Cd320 (CD320 antigen), Mus musculus [Q9Z1P5]

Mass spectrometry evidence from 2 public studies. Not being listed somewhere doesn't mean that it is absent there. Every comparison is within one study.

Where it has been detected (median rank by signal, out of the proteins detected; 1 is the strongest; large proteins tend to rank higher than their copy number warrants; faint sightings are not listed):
testis	no. 3300 of 8400 (1 study)
round spermatids	no. 4100 of 7000 (1 study)

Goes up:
sorted male germ cells from mouse testis; early diplotene vs late pachytene spermatocytes: 2× (n=3)